## Myeloid-derived growth factor (Mydgf) in Mus musculus (entries 1 to 204 of 409)

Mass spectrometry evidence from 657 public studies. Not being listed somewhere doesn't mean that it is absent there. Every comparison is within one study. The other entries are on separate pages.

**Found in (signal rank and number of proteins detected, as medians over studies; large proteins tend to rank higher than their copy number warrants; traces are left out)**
- Renca cells  no. 97 of 920 (1 study)
- Paneth cells (Mus musculus with Salmonella enterica)  no. 280 of 4600 (1 study)
- sublingual gland  no. 260 of 3900 (1 study)
- Paneth cells  no. 300 of 4600 (1 study)
- pancreas  no. 380 of 7400 (2 studies, 340 to 420)
- tenocytes  no. 430 of 6200 (1 study)
- GT1-7 cells  no. 340 of 3700 (1 study)
- spinal cord macrophages  no. 510 of 8400 (1 study)
- cultured microglia  no. 470 of 7000 (1 study)
- large intestine  no. 520 of 7300 (1 study)
- tear fluid  no. 240 of 1300 (2 studies, 160 to 330)
- gonadal adipose tissue  no. 570 of 6400 (1 study)
- pancreatic cancer organoids  no. 520 of 5100 (1 study)
- submandibular gland  no. 510 of 3900 (1 study)
- hematopoietic progenitor cells  no. 670 of 6600 (1 study)
- cerebrospinal fluid  no. 360 of 1800 (5 studies, 290 to 530)
- hepatoma cells  no. 810 of 8600 (1 study)
- small intestine epithelium  no. 580 of 4200 (2 studies, 560 to 610)
- Neuro-2a cells  no. 650 of 5200 (4 studies, 400 to 1100)
- pancreatic islets  no. 670 of 5500 (7 studies, 390 to 1700)
- prostate  no. 500 of 3100 (2 studies, 300 to 710)
- seminal vesicle  no. 220 of 560 (1 study)
- pancreatic epithelial cells  no. 670 of 5400 (1 study)
- activated splenocytes  no. 700 of 5000 (1 study)
- lung adenocarcinoma cells  no. 730 of 5500 (1 study)
- splenic red pulp macrophages  no. 820 of 6400 (1 study)
- IMG microglial cells  no. 930 of 7700 (2 studies, 610 to 1200)
- MIN6 cells  no. 810 of 5600 (2 studies, 200 to 1400)
- alveolar macrophages  no. 700 of 4000 (1 study)
- liver-recruited macrophages  no. 770 of 4600 (1 study)
- small intestine  no. 890 of 6000 (2 studies, 560 to 1200)
- cancer-associated fibroblasts  no. 860 of 5500 (1 study)
- macrophages  no. 860 of 5500 (2 studies, 530 to 1200)
- Y1 cells  no. 680 of 3400 (1 study)
- colon secretory progenitor cells  no. 400 of 1100 (1 study)
- peritoneal macrophages  no. 990 of 6800 (1 study)
- J774A.1 cells  no. 930 of 5900 (1 study)
- colon absorptive progenitor cells  no. 490 of 1600 (1 study)
- glomerulus  no. 970 of 6300 (3 studies, 630 to 1700)
- microglia  no. 910 of 5600 (10 studies, middle half 700 to 1100)
- skin fibroblasts  no. 910 of 5400 (1 study)
- adipose tissue  no. 1000 of 6500 (1 study)
- lung fibroblasts  no. 1100 of 7100 (1 study)
- jejunum  no. 930 of 5400 (3 studies, 920 to 1500)
- forebrain  no. 1100 of 7600 (1 study)
- BV-2 cells  no. 1000 of 6100 (4 studies, 500 to 1500)
- pancreatic cancer cells  no. 1100 of 7100 (1 study)
- bone marrow-derived dendritic cells  no. 700 of 2900 (2 studies, 680 to 730)
- bone marrow-derived macrophages  no. 980 of 5600 (10 studies, middle half 800 to 1200)
- neuroblastoma tumor  no. 1200 of 8200 (2 studies, 710 to 1700)
- cortical cultures (Mus musculus with Human alphaherpesvirus 1)  no. 860 of 4100 (1 study)
- bone marrow  no. 1100 of 6200 (3 studies, 780 to 1600)
- lineage-negative bone marrow cells  no. 860 of 4000 (1 study)
- C2C12 cells  no. 1100 of 6100 (2 studies, 1000 to 1100)
- saliva  no. 720 of 2700 (1 study)
- colon enterocytes  no. 530 of 1500 (1 study)
- immortalized bone marrow-derived macrophages  no. 870 of 3900 (4 studies, 390 to 2400)
- intestinal epithelial cells  no. 1200 of 7300 (1 study)
- bone marrow-derived dendritic cells (Mus musculus with Murine coronavirus)  no. 710 of 2600 (1 study)
- Hepa 1-6 cells  no. 1300 of 7800 (1 study)
- Purkinje cells  no. 740 of 2600 (1 study)
- embryonic fibroblasts  no. 1100 of 5300 (24 studies, middle half 840 to 1400)
- bone marrow-derived macrophages (Mus musculus with Mycobacterium avium)  no. 680 of 2100 (1 study)
- cortical cultures  no. 960 of 4200 (1 study)
- kidney glomerulus  no. 1400 of 8800 (1 study)
- LM3 cells  no. 1100 of 5800 (1 study)
- mIMCD-3 cells  no. 1100 of 5100 (2 studies, 1000 to 1200)
- kidney medullary cells  no. 1000 of 4200 (1 study)
- reprogrammed hepatocytes  no. 970 of 3800 (1 study)
- Hoxb8 progenitor cells  no. 1100 of 4800 (1 study)
- astrocytes  no. 1300 of 6800 (2 studies, 880 to 1800)
- nucleus accumbens  no. 1200 of 5400 (1 study)
- natural killer cells  no. 1100 of 4600 (2 studies, 980 to 1200)
- urine  no. 580 of 1300 (2 studies, 260 to 910)
- colon crypt stem cells  no. 650 of 1600 (1 study)
- thoracic aorta  no. 1500 of 7900 (1 study)
- full-grown oocytes  no. 1100 of 4200 (1 study)
- RAW264.7 cells (Mus musculus with Streptococcus suis)  no. 890 of 2800 (1 study)
- MH22a cells  no. 1300 of 6300 (1 study)
- Pfa1 cells  no. 1100 of 4100 (1 study)
- Hoxb8-derived macrophages  no. 1200 of 5100 (2 studies, 500 to 1900)
- bone marrow monocytes  no. 1100 of 4100 (1 study)
- cardiac outflow tract  no. 1400 of 6200 (1 study)
- mammary tumor cells  no. 910 of 2800 (2 studies, 590 to 1200)
- colonic mucus  no. 680 of 1500 (1 study)
- calvarial osteoblasts  no. 1200 of 4800 (1 study)
- ovary  no. 1400 of 6900 (2 studies, 1000 to 1900)
- NCU10K cells  no. 1000 of 3600 (1 study)
- gonadal white adipocytes  no. 1500 of 7600 (1 study)
- brain endothelial cells  no. 1200 of 4300 (5 studies, 470 to 1700)
- small cell lung cancer cells  no. 1300 of 5700 (1 study)
- RAW264.7 cells  no. 1200 of 4900 (5 studies, 63 to 2000)
- BMA3.1A7 cells  no. 1300 of 5500 (1 study)
- rectus femoris muscle  no. 940 of 2700 (1 study)
- lens  no. 1000 of 3100 (2 studies, 980 to 1000)
- testis  no. 1400 of 5900 (7 studies, 920 to 1900)
- epididymal white adipose tissue  no. 1300 of 4800 (5 studies, 610 to 1800)
- tendon  no. 1100 of 3600 (1 study)
- hepatocytes  no. 1500 of 6600 (3 studies, 950 to 1900)
- subcutaneous white adipose tissue  no. 1400 of 6100 (3 studies, 560 to 1900)
- spinal cord stem cell cultures  no. 1300 of 4900 (1 study)
- pluripotent stem cells  no. 1600 of 7000 (1 study)
- primary neurons  no. 1800 of 9200 (1 study)
- C2C12 myotubes  no. 1200 of 3800 (3 studies, 1100 to 1200)
- cochlea  no. 730 of 1500 (1 study)
- liver  no. 1400 of 5100 (81 studies, middle half 930 to 1800)
- lacrimal gland  no. 740 of 1500 (1 study)
- B16 cells  no. 1400 of 5600 (1 study)
- stomach  no. 1700 of 7700 (3 studies, 780 to 1900)
- colon tuft cells  no. 560 of 830 (1 study)
- LSK hematopoietic stem and progenitor cells  no. 760 of 1500 (1 study)
- cardiomyocytes  no. 1500 of 5800 (2 studies, 1200 to 1800)
- leukemia stem cells  no. 1500 of 6100 (2 studies, 1500 to 1600)
- intestinal crypts  no. 1300 of 4100 (1 study)
- MEF cells  no. 1400 of 5100 (1 study)
- lymph node T cells  no. 1700 of 7000 (1 study)
- CGR8 cells  no. 1600 of 6000 (1 study)
- EpH4 cells  no. 860 of 1800 (1 study)
- lung tumor-derived cells  no. 870 of 1800 (1 study)
- colon  no. 1200 of 3300 (10 studies, middle half 1100 to 1400)
- Hoxb8-FL cells  no. 1000 of 2600 (1 study)
- lens fiber cells  no. 980 of 2300 (1 study)
- NSC-34 cells  no. 1600 of 6300 (1 study)
- round spermatids  no. 1600 of 6100 (2 studies, 1200 to 2000)
- LLC cells  no. 1500 of 5500 (1 study)
- blood basophils  no. 1300 of 3700 (1 study)
- 3T3-L1 adipocytes  no. 1100 of 3000 (1 study)
- CD8+ T cells  no. 1700 of 6500 (14 studies, middle half 1300 to 2400)
- cecum  no. 1400 of 4200 (1 study)
- fibroblasts  no. 1900 of 7900 (1 study)
- visceral adipose tissue  no. 1700 of 6300 (2 studies, 1600 to 1800)
- pericytes  no. 1500 of 5000 (1 study)
- muscle-tendon junction  no. 1200 of 3400 (1 study)
- intestinal organoids  no. 1500 of 4600 (3 studies, 1100 to 1700)
- sperm  no. 1400 of 4200 (3 studies, 820 to 1600)
- ileum  no. 1300 of 3600 (2 studies, 750 to 1900)
- spinal cord neural stem cells  no. 1600 of 5400 (1 study)
- forebrain excitatory neurons  no. 1500 of 4700 (1 study)
- immortalized macrophages  no. 1300 of 3400 (2 studies, 1100 to 1500)
- pulmonary artery smooth muscle cells  no. 1000 of 2200 (1 study)
- cortical neurons  no. 1700 of 6000 (5 studies, 1200 to 4600)
- neural stem cells  no. 1800 of 6500 (2 studies, 1000 to 2600)
- NIH-3T3 cells  no. 1500 of 4600 (8 studies, middle half 1200 to 1800)
- proximal colon  no. 1700 of 5900 (1 study)
- monocytic MDSCs  no. 970 of 1900 (1 study)
- ML-1 cells  no. 1900 of 7000 (1 study)
- preosteoclasts  no. 1700 of 5600 (1 study)
- synovial fluid cells  no. 1300 of 3100 (1 study)
- skeletal muscle fibers  no. 1000 of 1800 (1 study)
- paw skin  no. 1900 of 6900 (2 studies, 1200 to 2700)
- MutuDC cells  no. 1900 of 6400 (1 study)
- lung  no. 1800 of 6000 (16 studies, middle half 1400 to 2400)
- T-cell blasts  no. 1500 of 4100 (1 study)
- N9 microglia  no. 1900 of 6300 (1 study)
- posterior presomitic mesoderm  no. 2000 of 7400 (1 study)
- podocytes  no. 1700 of 5500 (2 studies, 1700 to 1800)
- thymus  no. 2100 of 7800 (3 studies, 1900 to 2900)
- femur  no. 1400 of 3700 (2 studies, 670 to 2200)
- osteoclasts  no. 1400 of 3400 (1 study)
- spleen  no. 1900 of 6600 (11 studies, middle half 1700 to 2200)
- subcutaneous adipose tissue  no. 1900 of 6200 (2 studies, 1800 to 1900)
- kidney  no. 1700 of 5200 (23 studies, middle half 1200 to 2600)
- lymph node fibroblastic reticular cells  no. 1300 of 2800 (1 study)
- distal colon  no. 1900 of 6000 (1 study)
- brown adipose tissue  no. 1700 of 4700 (8 studies, middle half 1200 to 1900)
- abscess interface (Mus musculus with Staphylococcus aureus)  no. 1200 of 2200 (1 study)
- primary myoblasts  no. 1800 of 5000 (2 studies, 1100 to 2400)
- retina  no. 1700 of 4600 (8 studies, middle half 1400 to 2000)
- intestine  no. 1900 of 6000 (4 studies, 1600 to 2800)
- brainstem  no. 1800 of 5000 (2 studies, 1100 to 2400)
- anterior presomitic mesoderm  no. 2200 of 7500 (1 study)
- cortex  no. 1600 of 4200 (3 studies, 1600 to 2400)
- somites  no. 2200 of 7500 (1 study)
- colon epithelial cells  no. 1700 of 4700 (5 studies, 600 to 2400)
- blood myeloid cells  no. 2000 of 6000 (1 study)
- Th17 cells  no. 1700 of 4600 (2 studies, 1100 to 2400)
- cytotoxic T cells  no. 2100 of 6600 (5 studies, 1700 to 2500)
- nucleus pulposus  no. 1700 of 4300 (1 study)
- granulosa cells  no. 1500 of 3200 (1 study)
- blood progenitor cells  no. 2400 of 8300 (1 study)
- cortical astrocytes  no. 2100 of 6500 (1 study)
- cerebellum  no. 2000 of 5700 (8 studies, middle half 1600 to 2400)
- iKras PDAC cells  no. 1900 of 5100 (1 study)
- liver sinusoidal endothelial cells  no. 2100 of 6500 (1 study)
- dorsal root ganglion  no. 2300 of 7900 (3 studies, 1900 to 3000)
- hippocampal neurons  no. 2200 of 7300 (2 studies, 1300 to 3200)
- right atrium  no. 2000 of 5500 (2 studies, 1600 to 2300)
- frontal cortex  no. 1900 of 5400 (2 studies, 1500 to 2400)
- left ventricle  no. 1900 of 4900 (3 studies, 1700 to 3600)
- colon epithelium (Mus musculus with Citrobacter rodentium)  no. 2100 of 6300 (1 study)
- blood plasma  no. 1300 of 2400 (1 study)
- kidney cortex  no. 1100 of 1800 (1 study)
- B cells  no. 2100 of 6000 (3 studies, 2000 to 4200)
- aorta  no. 1700 of 4000 (4 studies, 1100 to 2300)
- mini-oocytes  no. 2100 of 6000 (1 study)
- cerebral cortex  no. 2200 of 6600 (9 studies, middle half 2100 to 2700)
- skeletal muscle  no. 1600 of 3500 (8 studies, middle half 1300 to 2200)
- hypothalamus  no. 2200 of 6300 (5 studies, 1400 to 3100)
- kidney abscess (Mus musculus with Staphylococcus aureus)  no. 1300 of 2100 (1 study)
- preCFU-E bone marrow progenitors  no. 1900 of 4400 (1 study)
- hippocampus  no. 2000 of 5000 (28 studies, middle half 1500 to 2300)
- skin  no. 1400 of 2600 (3 studies, 1100 to 2100)
- left atrium  no. 2000 of 5300 (2 studies, 1600 to 2500)
- bone marrow neutrophils  no. 1800 of 4000 (3 studies, 940 to 2100)